**Pseudomonas aeruginosa wbpW (Mannose-1-phosphate guanylyltransferase) [A0A0H2ZJN9]**

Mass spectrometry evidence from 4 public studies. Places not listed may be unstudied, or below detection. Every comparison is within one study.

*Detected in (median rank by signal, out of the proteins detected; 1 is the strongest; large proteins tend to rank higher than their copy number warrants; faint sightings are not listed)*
  cultured cells  #2200 of 3800 (4 studies, 1900 to 2600)

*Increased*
  transition to carbon starvation (immediately after switch) vs 48 h nitrogen starvation, in Pseudomonas aeruginosa UCBPP-PA14 cells in MOPS minimal medium: 2.2x (n=4)
  24 h carbon starvation (after nitrogen starvation) vs 48 h nitrogen starvation, in Pseudomonas aeruginosa UCBPP-PA14 cells in MOPS minimal medium: 1.9x (n=4)
  nutrient-replete growth vs 48 h nitrogen starvation, in Pseudomonas aeruginosa UCBPP-PA14 cells in MOPS minimal medium: 3.2x (n=4)